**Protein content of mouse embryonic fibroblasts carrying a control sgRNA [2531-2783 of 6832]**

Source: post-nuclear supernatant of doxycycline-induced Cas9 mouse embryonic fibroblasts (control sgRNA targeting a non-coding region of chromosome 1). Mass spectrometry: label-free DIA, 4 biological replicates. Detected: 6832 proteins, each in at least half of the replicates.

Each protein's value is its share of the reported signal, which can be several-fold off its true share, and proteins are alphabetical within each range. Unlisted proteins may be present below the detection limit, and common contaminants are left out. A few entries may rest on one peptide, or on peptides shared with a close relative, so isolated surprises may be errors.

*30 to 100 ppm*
• Fatty acid CoA ligase Acsl3 (Acsl3)
• Mitochondrial inner membrane m-AAA protease component AFG3L1 (Afg3l1)
• A-kinase anchor protein 1, mitochondrial (Akap1)
• Anaphase-promoting complex subunit 4 (Anapc4)
• Methylthioribulose-1-phosphate dehydratase (Apip)
• Aquaporin-1 (Aqp1)
• Serine/threonine-protein kinase A-Raf (Araf)
• Rho guanine nucleotide exchange factor 40 (Arhgef40)
• ADP-ribosylation factor-like protein 6-interacting protein 4 (Arl6ip4)
• Tether containing UBX domain for GLUT4 (Aspscr1)
• Renin receptor (Atp6ap2)
• V-type proton ATPase 116 kDa subunit a 1 (Atp6v0a1)
• V-type proton ATPase subunit H (Atp6v1h)
• Ribosome biogenesis protein BRX1 homolog (Brix1)
• Chromobox protein homolog 5 (Cbx5)
• Cyclin-L1 (Ccnl1)
• Cyclin-dependent kinase 6 (Cdk6)
• Chromodomain-helicase-DNA-binding protein 8 (Chd8)
• Chromatin target of PRMT1 protein (Chtop)
• Anamorsin (Ciapin1)
• CLIP-associating protein 1 (Clasp1)
• Polyribonucleotide 5'-hydroxyl-kinase Clp1 (Clp1)
• Mitochondrial disaggregase (Clpb)
• Cleavage and polyadenylation specificity factor subunit 3 (Cpsf3)
• Cathepsin Z (Ctsz)
• Diacylglycerol lipase-beta (Daglb)
• Protein DDI1 homolog 2 (Ddi2)
• Death-inducer obliterator 1 (Dido1)
• Extracellular matrix protein 1 (Ecm1)
• Elongation factor 1-alpha 2 (Eef1a2)
• EH domain-binding protein 1-like protein 1 (Ehbp1l1)
• Elongator complex protein 4 (Elp4)
• Echinoderm microtubule-associated protein-like 4 (Eml4)
• Mammalian ependymin-related protein 1 (Epdr1)
• Exocyst complex component 3 (Exoc3)
• Protein FAM91A1 (Fam91a1)
• Ferrochelatase, mitochondrial (Fech)
• Glutaryl-CoA dehydrogenase, mitochondrial (Gcdh)
• Glutaredoxin-related protein 5, mitochondrial (Glrx5)
• Golgin subfamily A member 2 (Golga2)
• Vesicle transport protein GOT1B (Golt1b)
• Glypican-4 (Gpc4)
• Heterogeneous nuclear ribonucleoprotein U-like protein 2 (Hnrnpul2)
• Serine protease HTRA1 (Htra1)
• Immediate early response 3-interacting protein 1 (Ier3ip1)
• Inosine-5'-monophosphate dehydrogenase 1 (Impdh1)
• Bifunctional arginine demethylase and lysyl-hydroxylase JMJD6 (Jmjd6)
• Lysine-specific demethylase 2A (Kdm2a)
• Kinesin-like protein (Kifc5b)
• Low-density lipoprotein receptor (Ldlr)
• Protein lin-7 homolog C (Lin7c)
• Lamin-B2 (Lmnb2)
• Mitotic spindle assembly checkpoint protein MAD1 (Mad1l1)
• Lysosomal alpha-mannosidase (Man2b1)
• Alpha-1,3-mannosyl-glycoprotein 2-beta-N-acetylglucosaminyltransferase (Mgat1)
• Calcium uptake protein 1, mitochondrial (Micu1)
• ER membrane protein complex subunit 5 (Mmgt1)
• CDK-activating kinase assembly factor MAT1 (Mnat1)
• Mitochondrial pyruvate carrier 1 (Mpc1)
• Large ribosomal subunit protein uL15m (Mrpl15)
• Large ribosomal subunit protein bL17m (Mrpl17)
• Large ribosomal subunit protein uL23m (Mrpl23)
• Large ribosomal subunit protein mL41 (Mrpl41)
• Large ribosomal subunit protein mL55 (Mrpl55)
• Large ribosomal subunit protein mL62 (Mrpl58)
• Small ribosomal subunit protein uS10m (Mrps10)
• Small ribosomal subunit protein bS21m (Mrps21)
• Small ribosomal subunit protein uS3m (Mrps24)
• Myocardin-related transcription factor B (Mrtfb)
• Myotrophin (Mtpn)
• Protein MTSS 2 (Mtss2)
• Gamma-soluble NSF attachment protein (Napg)
• ATP-dependent (S)-NAD(P)H-hydrate dehydratase (Naxd)
• Nucleoporin NDC1 (Ndc1)
• Cysteine desulfurase (Nfs1)
• Protein NipSnap homolog 1 (Nipsnap1)
• Polynucleotide 5'-hydroxyl-kinase NOL9 (Nol9)
• NudC domain-containing protein 2 (Nudcd2)
• Nucleoporin p58/p45 (Nup58)
• Nuclear RNA export factor 1 (Nxf1)
• Nucleoredoxin (Nxn)
• Dynamin-like GTPase OPA1, mitochondrial (Opa1)
• Deubiquitinase OTUD6B (Otud6b)
• PIH1 domain-containing protein 1 (Pih1d1)
• Peptidyl-prolyl cis-trans isomerase NIMA-interacting 4 (Pin4)
• Pleckstrin homology domain-containing family F member 1 (Plekhf1)
• Bifunctional polynucleotide phosphatase/kinase (Pnkp)
• Inorganic pyrophosphatase 2, mitochondrial (Ppa2)
• Protein phosphatase 1B (Ppm1b)
• Rab5 GDP/GTP exchange factor (Rabgef1)
• Rac GTPase-activating protein 1 (Racgap1)
• Ras-related protein Ral-A (Rala)
• Ras-related protein Rap-1A (Rap1a)
• RNA binding motif protein, X-linked-like-1 (Rbmxl1)
• Receptor expression-enhancing protein 4 (Reep4)
• Ribosomal oxygenase 2 (Riox2)
• Rho-related GTP-binding protein RhoE (Rnd3)
• E3 ubiquitin-protein ligase RING2 (Rnf2)
• E3 ubiquitin-protein ligase BRE1B (Rnf40)
• mRNA-capping enzyme (Rngtt)
• Rho-associated protein kinase 1 (Rock1)
• Ribosomal protein S6 kinase alpha-4 (Rps6ka4)
• Histone deacetylase complex subunit SAP18 (Sap18)
• SR-related CTD-associated factor 11 (Scaf11)
• Protein SCO2 homolog, mitochondrial (Sco2)
• Septin-5 (Septin5)
• Septin-8 (Septin8)
• Actin-histidine N-methyltransferase (Setd3)
• Zinc transporter 7 (Slc30a7)
• Acetyl-coenzyme A transporter 1 (Slc33a1)
• VPS10 domain-containing receptor SorCS2 (Sorcs2)
• Signal transducer and transcription activator 6 (Stat6)
• Transcription initiation factor TFIID subunit 1 (Taf1)
• Serine/threonine-protein kinase TAO1 (Taok1)
• Tapasin (Tapbp)
• F-box-like/WD repeat-containing protein TBL1X (Tbl1x)
• THO complex subunit 7 homolog (Thoc7)
• Transmembrane protein 120A (Tmem120a)
• Cell cycle control protein 50A (Tmem30a)
• Mitochondrial import receptor subunit TOM34 (Tomm34)
• (E3-independent) E2 ubiquitin-conjugating enzyme UBE2O (Ube2o)
• UBX domain-containing protein 7 (Ubxn7)
• Protein unc-45 homolog A (Unc45a)
• Regulator of nonsense transcripts 2 (Upf2)
• Protein VAC14 homolog (Vac14)
• von Willebrand factor A domain-containing protein 8 (Vwa8)
• WASH complex subunit 4 (Washc4)
• Actin nucleation-promoting factor WASL (Wasl)
• WW domain-binding protein 11 (Wbp11)
• WD repeat-containing protein 3 (Wdr3)
• WD repeat domain phosphoinositide-interacting protein 2 (Wipi2)
• Zinc finger protein 687 (Znf687)
• Centromere/kinetochore protein zw10 homolog (Zw10)
• Outer kinetochore KNL1 complex subunit ZWINT (Zwint)

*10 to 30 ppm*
• Lysophosphatidic acid phosphatase type 6 (Acp6)
• 1,5-anhydro-D-fructose reductase (Akr1e2)
• Anaphase-promoting complex subunit 5 (Anapc5)
• DCC-interacting protein 13-alpha (Appl1)
• ATP synthase peripheral stalk subunit F6, mitochondrial (Atp5pf)
• Small ribosomal subunit protein mS38 (Aurkaip1)
• Protein bicaudal D homolog 2 (Bicd2)
• Golgi-resident adenosine 3',5'-bisphosphate 3'-phosphatase (Bpnt2)
• Splicing factor Cactin (Cactin)
• Calcium/calmodulin-dependent protein kinase type II subunit gamma (Camk2g)
• Carnosine N-methyltransferase (Carnmt1)
• Cyclin-K (Ccnk)
• Cyclin-T1 (Ccnt1)
• Centrosomal protein of 55 kDa (Cep55)
• Chromosome alignment-maintaining phosphoprotein 1 (Champ1)
• H(+)/Cl(-) exchange transporter 5 (Clcn5)
• Collagen alpha-2(IV) chain (Col4a2)
• Cytochrome b-245 chaperone 1 (Cybc1)
• DDB1- and CUL4-associated factor 7 (Dcaf7)
• DENN domain-containing protein 10 (Dennd10)
• Dynein axonemal assembly factor 5 (Dnaaf5)
• DnaJ homolog subfamily C member 1 (Dnajc1)
• 5-hydroxymethyl-dUMP N-hydrolase (Dnph1)
• Zinc finger protein ubi-d4 (Dpf2)
• Dipeptidyl peptidase 2 (Dpp7)
• Endothelin-converting enzyme 1 (Ece1)
• Very long chain fatty acid elongase 7 (Elovl7)
• EPM2A-interacting protein 1 (Epm2aip1)
• Epidermal growth factor receptor substrate 15 (Eps15)
• ELKS/Rab6-interacting/CAST family member 1 (Erc1)
• DNA excision repair protein ERCC-6-like (Ercc6l)
• ERI1 exoribonuclease 3 (Eri3)
• Protein FAM76B (Fam76b)
• F-box only protein 30 (Fbxo30)
• Forkhead box protein K1 (Foxk1)
• N-acetylgalactosamine kinase (Galk2)
• H/ACA ribonucleoprotein complex subunit 1 (Gar1)
• Lysosomal acid glucosylceramidase (Gba1)
• Gem (Nuclear organelle) associated protein 4 (Gemin4)
• Vitamin K-dependent gamma-carboxylase (Ggcx)
• Mannose-1-phosphate guanylyltransferase regulatory subunit alpha (Gmppa)
• Guanine nucleotide-binding protein-like 3-like protein (Gnl3l)
• Golgi-associated PDZ and coiled-coil motif-containing protein (Gopc)
• Phospholipid hydroperoxide glutathione peroxidase GPX4 (Gpx4)
• H1.10 linker histone (H1f10)
• HEAT repeat-containing protein 5A (Heatr5a)
• Protein Red (Ik)
• Kinase D-interacting substrate 220 (Kidins220)
• Dolichyl-diphosphooligosaccharide--protein glycosyltransferase subunit KCP2 (Krtcap2)
• Protein KTI12 homolog (Kti12)
• Ragulator complex protein LAMTOR4 (Lamtor4)
• La-related protein 4B (Larp4b)
• Legumain (Lgmn)
• Dual specificity mitogen-activated protein kinase kinase 4 (Map2k4)
• Mitogen-activated protein kinase 14 (Mapk14)
• Serine/threonine-protein kinase MARK2 (Mark2)
• Mediator of RNA polymerase II transcription subunit 19 (Med19)
• Multiple inositol polyphosphate phosphatase 1 (Minpp1)
• Multiple myeloma tumor-associated protein 2 homolog (Mmtag2)
• Alpha-N-acetylgalactosaminidase (Naga)
• Neudesin (Nenf)
• Glycylpeptide N-tetradecanoyltransferase 2 (Nmt2)
• Nucleolar MIF4G domain-containing protein 1 (Nom1)
• Nucleolar protein 14 (Nop14)
• Cytosolic Fe-S cluster assembly factor NUBP2 (Nubp2)
• NudC domain-containing protein 3 (Nudcd3)
• Mitochondrial inner membrane protein OXA1L (Oxa1l)
• Poly(A) polymerase alpha (Papola)
• Pyridoxal kinase (Pdxk)
• Phosphoacetylglucosamine mutase (Pgm3)
• Pleckstrin homology domain-containing family H member 2 (Plekhh2)
• Plastin-1 (Pls1)
• DNA polymerase delta subunit 2 (Pold2)
• DNA polymerase epsilon catalytic subunit A (Pole)
• DNA-directed RNA polymerase II subunit RPB3 (Polr2c)
• DNA-directed RNA polymerases I, II, and III subunit RPABC3 (Polr2h)
• Lysosomal Pro-X carboxypeptidase (Prcp)
• Serine protease 3B (Prss3b)
• Ras-related protein Rab-22A (Rab22a)
• Ras-related protein Rap-2b (Rap2b)
• RNA-binding protein with multiple splicing 2 (Rbpms2)
• Regulator of cell cycle RGCC (Rgcc)
• Telomere-associated protein RIF1 (Rif1)
• Ribonuclease H2 subunit C (Rnaseh2c)
• E3 ubiquitin-protein ligase RNF181 (Rnf181)
• Active regulator of SIRT1 (Rps19bp1)
• Protein scribble homolog (Scrib)
• SH3 domain-binding protein 1 (Sh3bp1)
• SH3 and PX domain-containing protein 2B (Sh3pxd2b)
• Solute carrier family 12 member 4 (Slc12a4)
• Sodium- and chloride-dependent taurine transporter (Slc6a6)
• Spermatogenesis-associated serine-rich protein 2 (Spats2)
• Serine palmitoyltransferase 1 (Sptlc1)
• Snf2-related CREBBP activator protein (Srcap)
• RNA polymerase II subunit A C-terminal domain phosphatase SSU72 (Ssu72)
• Signal transducer and activator of transcription 1 (Stat1)
• V-type proton ATPase subunit a (Tcirg1)
• Tuftelin-interacting protein 11 (Tfip11)
• Transmembrane protein 160 (Tmem160)
• Dolichyl-diphosphooligosaccharide--protein glycosyltransferase subunit TMEM258 (Tmem258)
• Proton-transporting V-type ATPase complex assembly regulator TMEM9 (Tmem9)
• Torsin-1A-interacting protein 2 (Tor1aip2)
• Protein-tyrosine sulfotransferase 2 (Tpst2)
• Translocating chain-associated membrane protein 2 (Tram2)
• tRNA (guanine(26)-N(2))-dimethyltransferase (Trmt1)
• Transformation/transcription domain-associated protein (Trrap)
• Gamma-tubulin complex component 2 (Tubgcp2)
• Ubiquitin-protein ligase E3C (Ube3c)
• Ubiquitin-fold modifier-conjugating enzyme 1 (Ufc1)
• Protein unc-119 homolog B (Unc119b)
• Uroporphyrinogen decarboxylase (Urod)
• Ubiquitin carboxyl-terminal hydrolase 8 (Usp8)
• Vascular cell adhesion protein 1 (Vcam1)
• tRNA (34-2'-O)-methyltransferase regulator WDR6 (Wdr6)
• DNA repair protein XRCC1 (Xrcc1)
• Xyloside xylosyltransferase 1 (Xxylt1)
• Zinc finger and BTB domain-containing protein 11 (Zbtb11)
• Cytoplasmic 60S subunit biogenesis factor ZNF622 (Znf622)
• Zinc finger protein 706 (Znf706)